Proteome of human RKO colorectal cancer cells transfected with a negative-control microRNA mimic (1 to 545 of 2727)

RKO is a poorly differentiated human colon carcinoma line that is microsatellite-unstable with wild-type p53. The cells were transfected with a mimic of the nematode microRNA cel-miR-39-3p, which has no known human targets, as the control for miR-195-5p and miR-497-5p replacement. Whole-cell lysates collected 48 hours later were measured by label-free gel-based LC-MS/MS.

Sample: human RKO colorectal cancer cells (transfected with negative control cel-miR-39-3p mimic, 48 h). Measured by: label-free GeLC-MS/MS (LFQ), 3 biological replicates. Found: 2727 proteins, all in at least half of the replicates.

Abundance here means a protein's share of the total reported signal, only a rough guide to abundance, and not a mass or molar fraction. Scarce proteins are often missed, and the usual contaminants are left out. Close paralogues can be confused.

rank	gene	share (ppm)
1	ACTB/ACTG2	43000
2	HSP90AA1/HSP90AA2P/HSP90AA5P/…	25000
3	EEF1A1/EEF1A1P5	23000
4	HSP90AB1/HSP90AB3P	19000
5	ENO1	18000
6	HSPA8	17000
7	PKM	17000
8	GAPDH/GAPDHS	16000
9	H2AC20/H2AC18/H2AC14/…	15000
10	H4C1	14000
11	TUBB4B	12000
12	HSPD1	12000
13	EEF2	11000
14	TUBA1B/TUBAL3/TUBA4B	11000
15	H2BC14	9300
16	ALDOA/ALDOB	9200
17	HSPA5	8400
18	H1-4/H1-1/H1-6	7600
19	LDHB	6600
20	MYH9/ACIN1/MYH8/…	5900
21	H3C15	5800
22	NCL	5600
23	PDIA3	5600
24	PRDX1	5200
25	TPI1	5200
26	HNRNPA2B1	5100
27	EIF4A1	5000
28	ANXA2/ANXA2P2	5000
29	LDHA/LDHC	5000
30	FLNA	5000
31	PPIA/PPIAL4C/PPIAL4A/…	4800
32	PGK1	4500
33	HSPA9	4400
34	AHNAK	4300
35	HSPA1B/HSPA1A	4200
36	FASN	4200
37	HNRNPA1/HNRNPA1L2	4100
38	HNRNPK	3700
39	CLTC	3500
40	RPL4	3500
41	YWHAZ	3500
42	ATP5F1A	3400
43	NPM1	3400
44	HNRNPU	3300
45	CFL1	3300
46	HMGB1/HMGB1P1	3300
47	RPS27A/UBA52/UBB/…	3200
48	STIP1	3200
49	CALR	3100
50	NME2/NME2P1	3100
51	RPS3A	3100
52	RPL6	2900
53	ATP5F1B	2900
54	TUBB/TUBB8B	2800
55	YWHAE	2800
56	EEF1G	2800
57	HSP90B1/HSP90B2P	2700
58	PFN1	2600
59	PGAM1/PGAM4/PGAM2	2600
60	RPL7A	2500
61	PABPC1/PABPC3/PABPC1L/…	2500
62	HSPB1	2500
63	DDX5	2500
64	RPSA	2500
65	P4HB	2500
66	RPS3	2400
67	ACTN4	2400
68	CCT2	2400
69	RPS4X/RPS4Y2	2400
70	CCT8	2300
71	TPM4	2300
72	UBA1	2300
73	GPI	2300
74	TUFM	2300
75	EIF5A/EIF5AL1	2200
76	VCP	2200
77	ANXA5	2200
78	RPL7	2200
79	FLNB	2200
80	CCT3	2100
81	HNRNPM	2100
82	CSE1L	2100
83	RAN	2100
84	XRCC6	2100
85	PLEC	2000
86	PSMD2	2000
87	ILF3	2000
88	RPL10A	2000
89	CLIC1	2000
90	EEF1D	2000
91	LCP1	2000
92	DYNC1H1	2000
93	S100A2	1900
94	TCP1	1900
95	XRCC5	1900
96	RPL13	1800
97	TKT	1800
98	HSPE1	1800
99	HNRNPA3	1800
100	RPL5	1800
101	YBX1	1800
102	ACTN1/ACTN3	1800
103	RPL3/RPL3L	1700
104	MDH2	1700
105	PRDX6	1700
106	PDIA4	1700
107	HSPA4	1700
108	HNRNPC	1700
109	SFPQ	1700
110	DHX9	1700
111	GDI2	1700
112	CCT5	1700
113	SLC25A5/SLC25A31	1600
114	PA2G4	1600
115	RPS13	1600
116	CCT7	1600
117	RPS8	1600
118	RPS2	1500
119	TPM3	1500
120	RPLP2	1500
121	SHMT2	1500
122	PRKDC	1500
123	CCT6A	1500
124	HNRNPH1	1500
125	SET/SETSIP	1500
126	PPIB	1500
127	NUDC	1400
128	RPS19	1400
129	RACK1	1400
130	FKBP4	1400
131	HSP90AB2P	1400
132	DDX3X/DDX4	1400
133	LRPPRC	1400
134	HNRNPD	1400
135	SND1	1400
136	EPRS1	1400
137	CCT4	1400
138	FABP5/FABP5P3	1300
139	DDX39B	1300
140	MATR3	1300
141	PHB2	1300
142	NONO	1300
143	TALDO1	1300
144	EIF3A	1300
145	RPL8	1300
146	AHCY	1300
147	DDX21	1300
148	PARP1	1200
149	GOT2	1200
150	RPS18	1200
151	GSTP1	1200
152	HNRNPF	1200
153	RPS11	1200
154	TRIM28	1200
155	RPL12	1200
156	CAND1/CAND2	1200
157	CANX	1200
158	ACLY	1200
159	RPL17	1100
160	GSTO1	1100
161	ALDH18A1	1100
162	KPNB1	1100
163	RPS6	1100
164	RPS20	1100
165	TOP1/TOP1MT	1100
166	PRDX2	1100
167	PCNA	1100
168	SERPINH1	1100
169	MTHFD1	1100
170	PCBP1/PCBP4	1100
171	LGALS1	1100
172	CORO1C/CORO6	1100
173	PARK7	1100
174	CACYBP	1100
175	TLN1	1100
176	KHSRP	1100
177	LMNA	1100
178	SPTAN1	1100
179	HNRNPL	1100
180	LMNB1	1000
181	RPL23A	1000
182	RPS12	1000
183	PGD	1000
184	ATIC	990
185	PAICS	990
186	PHB1	970
187	PEBP1	970
188	RPL27	960
189	RPS14	950
190	SPTBN1	950
191	UPP1	940
192	VDAC1	940
193	ITGB1	940
194	H1-2	930
195	DHX15	920
196	SERBP1	920
197	YWHAB	910
198	EIF3C/EIF3CL	900
199	WDR1	900
200	RPLP0/RPLP0P6	890
201	RPS9	890
202	EIF2S1	890
203	YWHAQ	870
204	GANAB	870
205	RBMX/RBMXL2/RBMXL3	870
206	PPP2R1A	860
207	EIF4G1	850
208	FSCN1	850
209	PDIA6	850
210	ST13/ST13P5/ST13P4	850
211	PTBP1	840
212	TFRC	840
213	IMPDH2	840
214	H2AC6/H2AC25/H2AC4/…	830
215	HLA-A	820
216	PSMA1	820
217	G3BP1	820
218	RPS16	820
219	SYNCRIP	810
220	PSMD11	810
221	PSMC2	810
222	EEF1B2	810
223	RPS25	800
224	CS	790
225	HMGB2	790
226	TXNDC5	780
227	DDB1	780
228	ZYX	780
229	RPN1	770
230	MDH1	760
231	EIF2S3/EIF2S3B	760
232	RPL35	750
233	ARHGDIA	750
234	SUPT16H	740
235	CAP1/CAP2	740
236	ILF2	740
237	FUS	730
238	RPL29	730
239	RUVBL2	730
240	PSMA7/PSMA8	730
241	MAT2A/MAT1A	720
242	CPNE3/CPNE8/CPNE5/…	720
243	DDX17	720
244	IARS1	720
245	H2BC21	710
246	ANXA6	700
247	MAPRE1	700
248	SF3B1	700
249	PPA1	700
250	TRAP1	690
251	KIF5B/KIF5C	690
252	GCN1	690
253	PPP1CA	690
254	IMMT	680
255	SNRNP200	680
256	RPS7	680
257	YARS1	670
258	PSMC1	670
259	RPL10/RPL10L	670
260	RPL13A/RPL13AP3	670
261	RPS5	670
262	SSB	660
263	RPL11	660
264	PDCD6IP	660
265	HNRNPAB	660
266	RSL1D1	660
267	RPL18	650
268	HNRNPR	650
269	DLD	650
270	PSMC4	650
271	SOD1	650
272	HADHA	650
273	MCM4	640
274	TXN	640
275	MCM7	640
276	VDAC2	640
277	LRRC59	640
278	MCM6	640
279	ATP1A1/ATP1A3/ATP1A2/…	640
280	NAP1L1	630
281	OLA1	630
282	NASP	630
283	SF3B3	630
284	FBL	620
285	LTA4H	620
286	RPL21	620
287	NAA15	620
288	GSPT1	620
289	STRAP	620
290	MIF	610
291	CAPZA1	610
292	RPL27A	610
293	RANBP1	610
294	EIF3B	610
295	TARS1	610
296	GARS1	600
297	GLUD1/GLUD2	600
298	FUBP1	600
299	AHSA1	600
300	UAP1	600
301	SF3B2	600
302	IFI16/PYHIN1	590
303	MACROH2A1	590
304	PSMD1	590
305	PRPF8	590
306	SSRP1	580
307	EZR	580
308	GART	580
309	HINT1	580
310	EIF4A3	580
311	VARS1	580
312	RPS10/RPS10P5	570
313	EIF3I	570
314	DDX1	570
315	DARS1	570
316	PNP	570
317	PCBP2/PCBP3	570
318	TUBB8	560
319	ANP32A/ANP32D/ANP32CP	560
320	NAP1L4	550
321	RARS1	550
322	DNAJA1	550
323	GMPS	550
324	COPA	550
325	LAP3	550
326	RBM14	550
327	PRMT1/PRMT8	550
328	DBN1	540
329	TMPO	540
330	APEX1	540
331	RPL9	530
332	PRKCSH	530
333	PFAS	530
334	RTCB	530
335	RPS27	530
336	S100A6	530
337	MYL6/MYL6B	530
338	RUVBL1	530
339	KHDRBS1/KHDRBS2	520
340	RPS17	520
341	CBR1	520
342	SMARCA5	520
343	H2AZ2/H2AZ1	520
344	ACTR3/ACTR3B/ACTR3C	520
345	MCM2	510
346	RPL23	510
347	RPL36	500
348	EFTUD2	500
349	MTDH	500
350	BSG	500
351	CDC37	490
352	NACA	490
353	EIF3D	490
354	SRSF1	490
355	ARPC2	490
356	CHORDC1	490
357	NSFL1C	490
358	MCM3	480
359	NOP58	480
360	HNRNPDL	480
361	NUDT5	480
362	NPEPPS/NPEPPSL1	480
363	RAB1B/RAB1C/RAB15	470
364	COPB1	470
365	IPO5	470
366	RPL26	470
367	RPS15A	460
368	XPO1	460
369	GFPT1/GFPT2	460
370	NEDD4	460
371	GLRX3	460
372	KARS1	460
373	PSMD3	460
374	ABCE1	460
375	PABPC4/PABPC4L	460
376	ARF1/ARF3	460
377	LMNB2	450
378	ATP2A2/ATP2A1/ATP2A3	450
379	NAMPT	450
380	GRPEL1	450
381	TOMM34	450
382	RHOA	450
383	CBX3	450
384	CAPZB	450
385	PSMA5	450
386	CSNK2A1/CSNK2A3	450
387	PRPF19	440
388	RPL15	440
389	SRSF7	440
390	PRDX3	440
391	SLC25A3	440
392	SRSF3	440
393	YWHAG	440
394	RRM1	440
395	PRPS1	440
396	DECR1	440
397	GLO1	430
398	SNRNP70	430
399	CALM3/CALM2/CALM1	430
400	HMGA1	430
401	PAK2	430
402	NOP56	430
403	ACAT1	430
404	EIF3L	430
405	NOP2	420
406	PSMC5	420
407	XRN2	420
408	QARS1	420
409	COPB2	420
410	HYOU1/TEX15	420
411	RPL19	420
412	PSMA3	420
413	PTGES3	410
414	PSMA6	410
415	COX4I1	410
416	TNPO1	410
417	PSME1	410
418	SF3A1	410
419	PFKP	410
420	HDGF	410
421	RBBP7	410
422	IQGAP1	410
423	ARPC1B	410
424	IDH1	410
425	RAC1	410
426	HNRNPA0	410
427	PSMD6	410
428	MTAP	400
429	RPL32	400
430	HARS1	400
431	UQCRC1	400
432	LARS1	400
433	ALYREF	400
434	PPM1G	400
435	RCC1	400
436	RAB7A	400
437	TBCA	400
438	GLS	400
439	AARS1	400
440	TPR	400
441	EIF4H	400
442	STAU1	400
443	CTTN	400
444	RPL30	400
445	SRRM2	390
446	CAD/CPS1	390
447	MKI67	390
448	S100A16	390
449	HADHB	390
450	HDLBP	390
451	GLRX	390
452	PHGDH	390
453	RPL14	390
454	RBBP4	390
455	WARS1	390
456	CALU	380
457	ABCF2	380
458	THRAP3	380
459	ECHS1	380
460	PSMA4	380
461	EIF3E	380
462	SERPINE1	380
463	RPL38	380
464	MAP4	380
465	PSMC6	380
466	ACTR2	370
467	RTN4	370
468	EWSR1	370
469	PSMB5	370
470	FUBP3	370
471	EDF1	370
472	PSMB1	370
473	API5	370
474	EIF3H	370
475	LUC7L2	370
476	PLIN3	370
477	UPF1	360
478	SRSF6	360
479	BCAP31	360
480	RAD23B	360
481	USP14	360
482	TPT1/TPT1P8	360
483	CDK1	360
484	NARS1	360
485	LASP1	360
486	NSUN2	360
487	CAPRIN1	360
488	ECPAS	360
489	HK1/HKDC1	350
490	UBE2N/UBE2NL	350
491	G6PD	350
492	FARSB	350
493	RPL24	350
494	KPNA2	350
495	COPG1	350
496	RPS26P11/RPS26	350
497	ALDH9A1	340
498	CHD4/CHD5/CHD3	340
499	PUF60	340
500	FKBP3	340
501	ATP5PD	340
502	TUBA1C	340
503	DNAJB1	340
504	GSS	340
505	ATAD3A/ATAD3B	340
506	EIF3G	340
507	MCM5	340
508	AKR1A1	340
509	AK1/AK5	330
510	PTMA	330
511	MSN	330
512	RANGAP1	330
513	HSD17B4	330
514	ACOT7	330
515	GNPDA1/GNPDA2	330
516	EIF4B	330
517	RAB11B/RAB11A	330
518	RPS29	330
519	C2CD2	320
520	HK2/HK3/HKDC1	320
521	PFKM	320
522	CLUH/PCDHAC2	320
523	SORD	320
524	UQCRC2	320
525	SEPTIN2	320
526	VAT1	320
527	RALY	320
528	GTPBP4	310
529	LONP1	310
530	ANP32B	310
531	RPL31	310
532	ATP5PO	310
533	CTPS1	310
534	USP5	310
535	SNRPD2	310
536	FEN1	310
537	CCAR2	310
538	APMAP	310
539	BTF3	300
540	ARCN1	300
541	SMC2	300
542	HNRNPH3	300
543	ATP6V1A	300
544	MARS1	300
545	ERH	300

Abundant chaperones, glycolytic enzymes, translation factors and histones lead the list. Keratins 8 and 18, typical of colorectal epithelial lines, are not among the most abundant proteins here.